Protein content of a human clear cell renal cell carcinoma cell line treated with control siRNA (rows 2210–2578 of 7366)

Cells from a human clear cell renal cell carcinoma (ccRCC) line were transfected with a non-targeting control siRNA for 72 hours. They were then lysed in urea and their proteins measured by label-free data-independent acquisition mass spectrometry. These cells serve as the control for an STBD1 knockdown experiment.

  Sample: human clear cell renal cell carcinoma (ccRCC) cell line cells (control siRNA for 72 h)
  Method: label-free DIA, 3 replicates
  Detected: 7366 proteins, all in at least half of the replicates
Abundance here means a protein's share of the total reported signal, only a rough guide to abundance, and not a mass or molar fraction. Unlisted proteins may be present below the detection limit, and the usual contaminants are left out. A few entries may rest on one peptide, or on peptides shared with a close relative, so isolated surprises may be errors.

Rank,Gene name,Protein,Abundance (ppm),Seen in
2210,ANP32E,Acidic leucine-rich nuclear phosphoprotein 32 family member E,48,3/3
2211,SRFBP1,Serum response factor-binding protein 1,48,3/3
2212,TNFAIP2,Tumor necrosis factor alpha-induced protein 2,48,3/3
2213,IFIT3,Interferon-induced protein with tetratricopeptide repeats 3,48,3/3
2214,DNAJC2,DnaJ homolog subfamily C member 2,48,3/3
2215,RBCK1,RanBP-type and C3HC4-type zinc finger-containing protein 1,48,3/3
2216,CYRIB,CYFIP-related Rac1 interactor B,48,3/3
2217,STK4/STK3,Serine/threonine-protein kinase 4,48,3/3
2218,PUDP,Pseudouridine-5'-phosphatase,48,3/3
2219,MRPS5,Small ribosomal subunit protein uS5m,48,3/3
2220,SAAL1,Protein SAAL1,48,3/3
2221,FAHD2B/FAHD2A,"Oxaloacetate tautomerase FAHD2B, mitochondrial",48,3/3
2222,DNAJA1,DnaJ homolog subfamily A member 1,48,3/3
2223,AKAP8,A-kinase anchor protein 8,48,3/3
2224,STK10,Serine/threonine-protein kinase 10,48,3/3
2225,RPRD1B,Regulation of nuclear pre-mRNA domain-containing protein 1B,48,3/3
2226,PPIL3,Peptidyl-prolyl cis-trans isomerase-like 3,48,3/3
2227,DYSF/MYOF,Dysferlin,48,3/3
2228,MNAT1,CDK-activating kinase assembly factor MAT1,48,3/3
2229,PRPF4,U4/U6 small nuclear ribonucleoprotein Prp4,48,3/3
2230,NOC3L,Nucleolar complex protein 3 homolog,48,3/3
2231,GPHN,Gephyrin,48,3/3
2232,ME2,"NAD-dependent malic enzyme, mitochondrial",48,3/3
2233,DDX41,Probable ATP-dependent RNA helicase DDX41,48,3/3
2234,RAB3GAP2,Rab3 GTPase-activating protein non-catalytic subunit,48,3/3
2235,COPS5,COP9 signalosome complex subunit 5,48,3/3
2236,NIF3L1,NIF3-like protein 1,48,3/3
2237,WASHC2A/WASHC2C,WASH complex subunit 2A,48,3/3
2238,CCDC6,Coiled-coil domain-containing protein 6,48,3/3
2239,IKBKG,NF-kappa-B essential modulator,48,3/3
2240,LIPA,Lysosomal acid lipase/cholesteryl ester hydrolase,47,3/3
2241,POLDIP3,Polymerase delta-interacting protein 3,47,3/3
2242,TENM2,Teneurin-2,47,3/3
2243,MRPL47,Large ribosomal subunit protein uL29m,47,3/3
2244,SYPL1,Synaptophysin-like protein 1,47,3/3
2245,NUP85,Nuclear pore complex protein Nup85,47,3/3
2246,STAM2/STAM,Signal transducing adapter molecule 2,47,3/3
2247,PPP6R3,Serine/threonine-protein phosphatase 6 regulatory subunit 3,47,3/3
2248,UBFD1,Ubiquitin domain-containing protein UBFD1,47,3/3
2249,TMX2,Thioredoxin-related transmembrane protein 2,47,3/3
2250,LARP4B,La-related protein 4B,47,3/3
2251,EVA1A,Protein eva-1 homolog A,47,3/3
2252,VPS36,Vacuolar protein-sorting-associated protein 36,47,3/3
2253,IAH1,Isoamyl acetate-hydrolyzing esterase 1 homolog,47,3/3
2254,DCXR,L-xylulose reductase,47,3/3
2255,COPS2,COP9 signalosome complex subunit 2,47,3/3
2256,MRPS16,Small ribosomal subunit protein bS16m,47,3/3
2257,HCCS,Holocytochrome c-type synthase,47,3/3
2258,CTNNBL1,Beta-catenin-like protein 1,47,3/3
2259,NDUFB10,NADH dehydrogenase [ubiquinone] 1 beta subcomplex subunit 10,47,3/3
2260,CDK11B/CDK11A,Cyclin-dependent kinase 11B,47,3/3
2261,MAPK3/MAPK1,Mitogen-activated protein kinase 3,47,3/3
2262,PNO1,RNA-binding protein PNO1,47,3/3
2263,CPNE1,Copine-1,47,3/3
2264,LRRC40,Leucine-rich repeat-containing protein 40,47,3/3
2265,LMF2,Lipase maturation factor 2,47,3/3
2266,YIPF3,Protein YIPF3,47,3/3
2267,USO1,General vesicular transport factor p115,47,3/3
2268,NMI,N-myc-interactor,47,3/3
2269,VPS28,Vacuolar protein sorting-associated protein 28 homolog,47,3/3
2270,MEMO1,Protein MEMO1,47,3/3
2271,FLOT2,Flotillin-2,47,3/3
2272,NFYC,Nuclear transcription factor Y subunit gamma,47,3/3
2273,BAIAP2,BAR/IMD domain-containing adapter protein 2,47,3/3
2274,FLYWCH2,FLYWCH family member 2,47,3/3
2275,MPZL1,Myelin protein zero-like protein 1,47,3/3
2276,PRRC2A,Protein PRRC2A,47,3/3
2277,IFIH1,Interferon-induced helicase C domain-containing protein 1,47,3/3
2278,OGT,UDP-N-acetylglucosamine--peptide N-acetylglucosaminyltransferase 110 kDa subunit,47,3/3
2279,EIF4EBP1,Eukaryotic translation initiation factor 4E-binding protein 1,47,3/3
2280,LYPLAL1,Lysophospholipase-like protein 1,47,3/3
2281,CDC73,Parafibromin,46,3/3
2282,SORBS3,Vinexin,46,3/3
2283,SRA1,Steroid receptor RNA activator 1,46,3/3
2284,SEPHS1,"Selenide, water dikinase 1",46,3/3
2285,NDUFS4,"NADH dehydrogenase [ubiquinone] iron-sulfur protein 4, mitochondrial",46,3/3
2286,TRIP12,E3 ubiquitin-protein ligase TRIP12,46,3/3
2287,ADPRS,ADP-ribosylhydrolase ARH3,46,3/3
2288,STK25/STK26,Serine/threonine-protein kinase 25,46,3/3
2289,SNX17,Sorting nexin-17,46,3/3
2290,SGPL1,Sphingosine-1-phosphate lyase 1,46,3/3
2291,EMC8,ER membrane protein complex subunit 8,46,3/3
2292,SMARCC2/SMARCC1,SWI/SNF complex subunit SMARCC2,46,3/3
2293,MRPL9,Large ribosomal subunit protein bL9m,46,3/3
2294,MRPL46,Large ribosomal subunit protein mL46,46,3/3
2295,FMNL3/FMNL2,Formin-like protein 3,46,3/3
2296,BCS1L,Mitochondrial chaperone BCS1,46,3/3
2297,WDFY1,WD repeat and FYVE domain-containing protein 1,46,3/3
2298,THOP1,Thimet oligopeptidase,46,3/3
2299,TCEAL4,Transcription elongation factor A protein-like 4,46,3/3
2300,THOC2,THO complex subunit 2,46,3/3
2301,PPP2R1B,Serine/threonine-protein phosphatase 2A 65 kDa regulatory subunit A beta isoform,46,3/3
2302,KNOP1,Lysine-rich nucleolar protein 1,46,3/3
2303,HSPBP1,Hsp70-binding protein 1,46,3/3
2304,STRN3,Striatin-3,46,3/3
2305,TRMT1,tRNA (guanine(26)-N(2))-dimethyltransferase,46,3/3
2306,ARFGAP1,ADP-ribosylation factor GTPase-activating protein 1,46,3/3
2307,SPAG7,Sperm-associated antigen 7,46,3/3
2308,AKT1S1,Proline-rich AKT1 substrate 1,46,3/3
2309,PAIP2,Polyadenylate-binding protein-interacting protein 2,46,3/3
2310,CBS,Cystathionine beta-synthase,46,3/3
2311,COPG2,Coatomer subunit gamma-2,46,3/3
2312,LIN7A/LIN7C,Protein lin-7 homolog A,46,3/3
2313,NUP54,Nucleoporin p54,46,3/3
2314,CAB39,Calcium-binding protein 39,46,3/3
2315,KCT2,Keratinocyte-associated transmembrane protein 2,46,3/3
2316,RMDN1,Regulator of microtubule dynamics protein 1,46,3/3
2317,ERLIN2,Erlin-2,46,3/3
2318,ADPGK,ADP-dependent glucokinase,46,3/3
2319,DRG2,Developmentally-regulated GTP-binding protein 2,45,3/3
2320,SLC38A2,Sodium-coupled neutral amino acid symporter 2,45,3/3
2321,RRM2B,Ribonucleoside-diphosphate reductase subunit M2 B,45,3/3
2322,SEC16A,Protein transport protein Sec16A,45,3/3
2323,RAD50,DNA repair protein RAD50,45,3/3
2324,TSNAX,Translin-associated protein X,45,3/3
2325,NMES1,Normal mucosa of esophagus-specific gene 1 protein,45,3/3
2326,BID,BH3-interacting domain death agonist,45,3/3
2327,SEH1L,Nucleoporin SEH1,45,3/3
2328,SMARCE1,SWI/SNF-related matrix-associated actin-dependent regulator of chromatin subfamily E member 1,45,3/3
2329,STX5,Syntaxin-5,45,3/3
2330,PUS7,Pseudouridylate synthase 7 homolog,45,3/3
2331,COA3,"Cytochrome c oxidase assembly factor 3 homolog, mitochondrial",45,3/3
2332,SOAT1,Sterol O-acyltransferase 1,45,3/3
2333,TIMM22,Mitochondrial import inner membrane translocase subunit Tim22,45,3/3
2334,NME4,"Nucleoside diphosphate kinase, mitochondrial",45,3/3
2335,RFLNB,Refilin-B,45,3/3
2336,SHFL,Shiftless antiviral inhibitor of ribosomal frameshifting protein,45,3/3
2337,SURF6,Surfeit locus protein 6,45,3/3
2338,TMEM41B,Transmembrane protein 41B,45,3/3
2339,CARM1,Histone-arginine methyltransferase CARM1,45,3/3
2340,MID1,E3 ubiquitin-protein ligase Midline-1,45,3/3
2341,BABAM2,BRISC and BRCA1-A complex member 2,45,3/3
2342,NFKB2,Nuclear factor NF-kappa-B p100 subunit,45,3/3
2343,SMARCB1,SWI/SNF-related matrix-associated actin-dependent regulator of chromatin subfamily B member 1,45,3/3
2344,SMC2,Structural maintenance of chromosomes protein 2,45,3/3
2345,ROCK2,Rho-associated protein kinase 2,45,3/3
2346,ATP2B1/ATP2B4/ATP2B2,Plasma membrane calcium-transporting ATPase 1,45,3/3
2347,TMEM263,Transmembrane protein 263,45,3/3
2348,SLC12A4,Solute carrier family 12 member 4,45,3/3
2349,ERBB2,Receptor tyrosine-protein kinase erbB-2,45,3/3
2350,PPM1F,Protein phosphatase 1F,45,3/3
2351,HIBCH,"3-hydroxyisobutyryl-CoA hydrolase, mitochondrial",45,3/3
2352,EPS15L1,Epidermal growth factor receptor substrate 15-like 1,44,3/3
2353,NUBP1,Cytosolic Fe-S cluster assembly factor NUBP1,44,3/3
2354,SLC25A10,Mitochondrial dicarboxylate carrier,44,3/3
2355,OXSR1/STK39,Serine/threonine-protein kinase OSR1,44,3/3
2356,OAS3,2'-5'-oligoadenylate synthase 3,44,3/3
2357,GCC1,GRIP and coiled-coil domain-containing protein 1,44,3/3
2358,PHC2,Polyhomeotic-like protein 2,44,3/3
2359,CHCHD1,Small ribosomal subunit protein mS37,44,3/3
2360,PTPA,Serine/threonine-protein phosphatase 2A activator,44,3/3
2361,RBM4,RNA-binding protein 4,44,3/3
2362,SEC24A,Protein transport protein Sec24A,44,3/3
2363,NLN,"Neurolysin, mitochondrial",44,3/3
2364,HEXIM1,Protein HEXIM1,44,3/3
2365,MAN2A1,Alpha-mannosidase 2,44,3/3
2366,FNTA,Protein farnesyltransferase/geranylgeranyltransferase type-1 subunit alpha,44,3/3
2367,BCL10,B-cell lymphoma/leukemia 10,44,3/3
2368,FKBP11,Peptidyl-prolyl cis-trans isomerase FKBP11,44,3/3
2369,NIPSNAP2,Protein NipSnap homolog 2,44,3/3
2370,MAX,Protein max,44,3/3
2371,CTR9,RNA polymerase-associated protein CTR9 homolog,44,3/3
2372,COMMD6,COMM domain-containing protein 6,44,3/3
2373,PDXDC1,Pyridoxal-dependent decarboxylase domain-containing protein 1,44,3/3
2374,MAP3K20,Mitogen-activated protein kinase kinase kinase 20,44,3/3
2375,BCL2L1,Bcl-2-like protein 1,44,3/3
2376,RFLNA,Refilin-A,44,3/3
2377,PPP2CA,Serine/threonine-protein phosphatase 2A catalytic subunit alpha isoform,44,3/3
2378,TRIOBP,TRIO and F-actin-binding protein,44,3/3
2379,AXL,Tyrosine-protein kinase receptor UFO,44,3/3
2380,HADH,"Hydroxyacyl-coenzyme A dehydrogenase, mitochondrial",44,3/3
2381,PDRG1,p53 and DNA damage-regulated protein 1,44,3/3
2382,PLAA,Phospholipase A-2-activating protein,44,3/3
2383,NEDD4/NEDD4L,E3 ubiquitin-protein ligase NEDD4,44,3/3
2384,SLC16A1,Monocarboxylate transporter 1,44,3/3
2385,CHMP3,Charged multivesicular body protein 3,44,3/3
2386,CLCN7,H(+)/Cl(-) exchange transporter 7,44,3/3
2387,MRPL58,Large ribosomal subunit protein mL62,44,3/3
2388,DERL2,Derlin-2,44,3/3
2389,UTP3,Something about silencing protein 10,44,3/3
2390,STRN,Striatin,44,3/3
2391,HMGCL,"Hydroxymethylglutaryl-CoA lyase, mitochondrial",44,3/3
2392,EXOC5,Exocyst complex component 5,44,3/3
2393,RAD51,DNA repair protein RAD51 homolog 1,44,3/3
2394,PTGES2,Prostaglandin E synthase 2,43,3/3
2395,MRPS27,Small ribosomal subunit protein mS27,43,3/3
2396,CCS,Copper chaperone for superoxide dismutase,43,3/3
2397,LAPTM4A,Lysosomal-associated transmembrane protein 4A,43,3/3
2398,PPP5C,Serine/threonine-protein phosphatase 5,43,3/3
2399,NDE1,Nuclear distribution protein nudE homolog 1,43,3/3
2400,NOL11,Nucleolar protein 11,43,3/3
2401,OSBPL8,Oxysterol-binding protein-related protein 8,43,3/3
2402,DNMBP,Dynamin-binding protein,43,3/3
2403,METTL1,tRNA (guanine-N(7)-)-methyltransferase,43,3/3
2404,POLR1B,DNA-directed RNA polymerase I subunit RPA2,43,3/3
2405,ADA,Adenosine deaminase,43,3/3
2406,NDUFAF4,NADH dehydrogenase [ubiquinone] 1 alpha subcomplex assembly factor 4,43,3/3
2407,TAB1,TGF-beta-activated kinase 1 and MAP3K7-binding protein 1,43,3/3
2408,ATL3,Atlastin-3,43,3/3
2409,RIOK1,Serine/threonine-protein kinase RIO1,43,3/3
2410,CROCC,Rootletin,43,3/3
2411,CERS2,Ceramide synthase 2,43,3/3
2412,EIF2B1,Translation initiation factor eIF2B subunit alpha,43,3/3
2413,DVL2,Segment polarity protein dishevelled homolog DVL-2,43,3/3
2414,MRPL15,Large ribosomal subunit protein uL15m,43,3/3
2415,CUL1,Cullin-1,43,3/3
2416,WDR5,WD repeat-containing protein 5,43,3/3
2417,SERPINB1,Leukocyte elastase inhibitor,43,3/3
2418,GNAI1,Guanine nucleotide-binding protein G(i) subunit alpha-1,43,3/3
2419,PAF1,RNA polymerase II-associated factor 1 homolog,43,3/3
2420,MRPL37,Large ribosomal subunit protein mL37,43,3/3
2421,UBE2R2,Ubiquitin-conjugating enzyme E2 R2,42,3/3
2422,UBE2Q1,Ubiquitin-conjugating enzyme E2 Q1,42,3/3
2423,FKBP9,Peptidyl-prolyl cis-trans isomerase FKBP9,42,3/3
2424,APPL1,DCC-interacting protein 13-alpha,42,3/3
2425,CMTR1,Cap-specific mRNA (nucleoside-2'-O-)-methyltransferase 1,42,3/3
2426,PAPSS1,Bifunctional 3'-phosphoadenosine 5'-phosphosulfate synthase 1,42,3/3
2427,CIAO1,Probable cytosolic iron-sulfur protein assembly protein CIAO1,42,3/3
2428,GATD1,Glutamine amidotransferase-like class 1 domain-containing protein 1,42,3/3
2429,TRIM47,E3 ubiquitin-protein ligase TRIM47,42,3/3
2430,TIMM23,Mitochondrial import inner membrane translocase subunit Tim23,42,3/3
2431,GNAS,Guanine nucleotide-binding protein G(s) subunit alpha isoforms short,42,3/3
2432,LZIC,Protein LZIC,42,3/3
2433,HKDC1,Hexokinase HKDC1,42,3/3
2434,APOO,MICOS complex subunit MIC26,42,3/3
2435,PARP16,Protein mono-ADP-ribosyltransferase PARP16,42,3/3
2436,TPP1,Tripeptidyl-peptidase 1,42,3/3
2437,ARHGEF18,Rho guanine nucleotide exchange factor 18,42,3/3
2438,BCAR3,Breast cancer anti-estrogen resistance protein 3,42,3/3
2439,CMAS,N-acylneuraminate cytidylyltransferase,42,3/3
2440,NDUFB3,NADH dehydrogenase [ubiquinone] 1 beta subcomplex subunit 3,42,3/3
2441,PPID,Peptidyl-prolyl cis-trans isomerase D,42,3/3
2442,DIMT1,Dimethyladenosine transferase,42,3/3
2443,ATL2,Atlastin-2,42,3/3
2444,PSMB8,Proteasome subunit beta type-8,42,3/3
2445,LUC7L3,Luc7-like protein 3,42,3/3
2446,FDX1,"Adrenodoxin, mitochondrial",42,3/3
2447,EXOSC3,Exosome complex component RRP40,42,3/3
2448,RIGI,Antiviral innate immune response receptor RIG-I,42,3/3
2449,ACAA2,"3-ketoacyl-CoA thiolase, mitochondrial",42,3/3
2450,APOE,Apolipoprotein E,42,3/3
2451,BMS1,Ribosome biogenesis protein BMS1 homolog,42,3/3
2452,ZC3HAV1L,Zinc finger CCCH-type antiviral protein 1-like,42,3/3
2453,ARPC5L,Actin-related protein 2/3 complex subunit 5-like protein,42,3/3
2454,UBAP2,Ubiquitin-associated protein 2,42,3/3
2455,SEC23B,Protein transport protein Sec23B,42,3/3
2456,YKT6,Synaptobrevin homolog YKT6,42,3/3
2457,CDK2,Cyclin-dependent kinase 2,42,3/3
2458,MAP7D1,MAP7 domain-containing protein 1,42,3/3
2459,CLPX,"ATP-dependent clpX-like chaperone, mitochondrial",42,3/3
2460,SRRM1,Serine/arginine repetitive matrix protein 1,42,3/3
2461,MRPS23,Small ribosomal subunit protein mS23,42,3/3
2462,PAK4,Serine/threonine-protein kinase PAK 4,42,3/3
2463,WDR75,WD repeat-containing protein 75,42,3/3
2464,LSG1,Large subunit GTPase 1 homolog,42,3/3
2465,EXOSC1,Exosome complex component CSL4,42,3/3
2466,MAIP1,"m-AAA protease-interacting protein 1, mitochondrial",41,3/3
2467,OGFOD1,Prolyl 3-hydroxylase OGFOD1,41,3/3
2468,QNG1,Queuosine 5'-phosphate N-glycosylase/hydrolase,41,3/3
2469,NDUFS5,NADH dehydrogenase [ubiquinone] iron-sulfur protein 5,41,3/3
2470,USP9Y/USP9X,Ubiquitin carboxyl-terminal hydrolase 9Y,41,3/3
2471,TOLLIP,Toll-interacting protein,41,3/3
2472,BCL9L,B-cell CLL/lymphoma 9-like protein,41,3/3
2473,CSNK1A1,Casein kinase I isoform alpha,41,3/3
2474,RBM22,Pre-mRNA-splicing factor RBM22,41,3/3
2475,VPS25,Vacuolar protein-sorting-associated protein 25,41,3/3
2476,SNAP23,Synaptosomal-associated protein 23,41,3/3
2477,ROMO1,Reactive oxygen species modulator 1,41,3/3
2478,FAM241B,Protein FAM241B,41,3/3
2479,USF2,Upstream stimulatory factor 2,41,3/3
2480,ERC2/ERC1,ERC protein 2,41,3/3
2481,DHRS1,Dehydrogenase/reductase SDR family member 1,41,3/3
2482,PPFIA1,Liprin-alpha-1,41,3/3
2483,NXF1,Nuclear RNA export factor 1,41,3/3
2484,KRR1,KRR1 small subunit processome component homolog,41,3/3
2485,CDH17,Cadherin-17,41,2/3
2486,DYNLT1,Dynein light chain Tctex-type 1,41,3/3
2487,WNK4/WNK1,Serine/threonine-protein kinase WNK4,41,3/3
2488,APP/APLP2,Amyloid-beta precursor protein,41,3/3
2489,ATP6V1D,V-type proton ATPase subunit D,41,3/3
2490,TACO1,Translational activator of cytochrome c oxidase 1,41,3/3
2491,CALCOCO2,Calcium-binding and coiled-coil domain-containing protein 2,41,3/3
2492,SCAMP2,Secretory carrier-associated membrane protein 2,41,3/3
2493,HOOK3,Protein Hook homolog 3,41,3/3
2494,LSM14A,Protein LSM14 homolog A,41,3/3
2495,RPF2,Ribosome production factor 2 homolog,41,3/3
2496,NDUFA7,NADH dehydrogenase [ubiquinone] 1 alpha subcomplex subunit 7,41,3/3
2497,SLC20A1,Sodium-dependent phosphate transporter 1,41,3/3
2498,GIT1,ARF GTPase-activating protein GIT1,41,3/3
2499,STXBP6,Syntaxin-binding protein 6,41,3/3
2500,NAV1,Neuron navigator 1,41,3/3
2501,RAI14,Ankycorbin,41,3/3
2502,IFI35,Interferon-induced 35 kDa protein,41,3/3
2503,SKIC2,Superkiller complex protein 2,41,3/3
2504,RBM12B,RNA-binding protein 12B,41,3/3
2505,LRRC7,Leucine-rich repeat-containing protein 7,41,3/3
2506,PRCP,Lysosomal Pro-X carboxypeptidase,41,3/3
2507,EIF2B3,Translation initiation factor eIF2B subunit gamma,41,3/3
2508,EIPR1,EARP and GARP complex-interacting protein 1,41,3/3
2509,RPL7L1,Ribosomal protein uL30-like,40,3/3
2510,ERCC1,DNA excision repair protein ERCC-1,40,3/3
2511,MFGE8,Lactadherin,40,3/3
2512,CCDC43,Coiled-coil domain-containing protein 43,40,3/3
2513,RASA1,Ras GTPase-activating protein 1,40,3/3
2514,WDR46,WD repeat-containing protein 46,40,3/3
2515,GMPPA,Mannose-1-phosphate guanylyltransferase regulatory subunit alpha,40,3/3
2516,KDM5C/KDM5B,Lysine-specific demethylase 5C,40,3/3
2517,UBE2H,Ubiquitin-conjugating enzyme E2 H,40,3/3
2518,MAPRE3,Microtubule-associated protein RP/EB family member 3,40,3/3
2519,PIP4P2,"Type 2 phosphatidylinositol 4,5-bisphosphate 4-phosphatase",40,3/3
2520,QTRT1,Queuine tRNA-ribosyltransferase catalytic subunit 1,40,3/3
2521,JMJD6,Bifunctional arginine demethylase and lysyl-hydroxylase JMJD6,40,3/3
2522,MCMBP,Mini-chromosome maintenance complex-binding protein,40,3/3
2523,LAMTOR2,Ragulator complex protein LAMTOR2,40,3/3
2524,ARMC10,Armadillo repeat-containing protein 10,40,3/3
2525,WDR55,WD repeat-containing protein 55,40,3/3
2526,MRRF,"Ribosome-recycling factor, mitochondrial",40,3/3
2527,EXOSC2,Exosome complex component RRP4,40,3/3
2528,RTCA,RNA 3'-terminal phosphate cyclase,40,3/3
2529,HSPA14,Heat shock 70 kDa protein 14,40,3/3
2530,CNOT3,CCR4-NOT transcription complex subunit 3,40,3/3
2531,UGGT2/UGGT1,UDP-glucose:glycoprotein glucosyltransferase 2,40,3/3
2532,P4HA1,Prolyl 4-hydroxylase subunit alpha-1,40,3/3
2533,ERI3,ERI1 exoribonuclease 3,40,3/3
2534,TRIM32,E3 ubiquitin-protein ligase TRIM32,40,3/3
2535,RNMT,mRNA cap guanine-N(7) methyltransferase,40,3/3
2536,DHRS4,Dehydrogenase/reductase SDR family member 4,40,3/3
2537,BAZ1B,Tyrosine-protein kinase BAZ1B,40,3/3
2538,STXBP2,Syntaxin-binding protein 2,40,3/3
2539,UTP15,U3 small nucleolar RNA-associated protein 15 homolog,40,3/3
2540,WDR74,WD repeat-containing protein 74,40,3/3
2541,AP3D1,AP-3 complex subunit delta-1,40,3/3
2542,RRP8,Ribosomal RNA-processing protein 8,40,3/3
2543,STK26/STK24,Serine/threonine-protein kinase 26,40,3/3
2544,RAB3GAP1,Rab3 GTPase-activating protein catalytic subunit,40,3/3
2545,RAB34,Ras-related protein Rab-34,40,3/3
2546,RAB1C/RAB1B,Putative Ras-related protein Rab-1C,40,3/3
2547,TXLNG,Gamma-taxilin,39,3/3
2548,STX8,Syntaxin-8,39,3/3
2549,RTF1,RNA polymerase-associated protein RTF1 homolog,39,3/3
2550,CLCC1,Chloride channel CLIC-like protein 1,39,3/3
2551,TRMT6,tRNA (adenine(58)-N(1))-methyltransferase non-catalytic subunit TRM6,39,3/3
2552,RBM17,Splicing factor 45,39,3/3
2553,CTBP1,C-terminal-binding protein 1,39,3/3
2554,TTC27,Tetratricopeptide repeat protein 27,39,3/3
2555,DNAJB11,DnaJ homolog subfamily B member 11,39,3/3
2556,CALD1,Caldesmon,39,3/3
2557,KALRN/TRIO,Kalirin,39,3/3
2558,CEBPZ,CCAAT/enhancer-binding protein zeta,39,3/3
2559,CPSF3,Cleavage and polyadenylation specificity factor subunit 3,39,3/3
2560,DCTN4,Dynactin subunit 4,39,3/3
2561,NT5C,"5'(3')-deoxyribonucleotidase, cytosolic type",39,3/3
2562,ARAP1,"Arf-GAP with Rho-GAP domain, ANK repeat and PH domain-containing protein 1",39,3/3
2563,NFYB,Nuclear transcription factor Y subunit beta,39,3/3
2564,GBF1,Golgi-specific brefeldin A-resistance guanine nucleotide exchange factor 1,39,3/3
2565,ACTR10,Actin-related protein 10,39,3/3
2566,BABAM1,BRISC and BRCA1-A complex member 1,39,3/3
2567,LARP1B/LARP1,La-related protein 1B,39,3/3
2568,SLC43A3,Equilibrative nucleobase transporter 1,39,3/3
2569,FAM120A,Constitutive coactivator of PPAR-gamma-like protein 1,39,3/3
2570,TOMM20,Mitochondrial import receptor subunit TOM20 homolog,39,3/3
2571,SART3,"Spliceosome associated factor 3, U4/U6 recycling protein",39,3/3
2572,STAMBP,STAM-binding protein,39,3/3
2573,PPP6C,Serine/threonine-protein phosphatase 6 catalytic subunit,39,3/3
2574,MTX2,Metaxin-2,39,3/3
2575,NOP14,Nucleolar protein 14,39,3/3
2576,FXR2,RNA-binding protein FXR2,39,3/3
2577,ARL6IP4,ADP-ribosylation factor-like protein 6-interacting protein 4,39,3/3
2578,ABR,Active breakpoint cluster region-related protein,39,3/3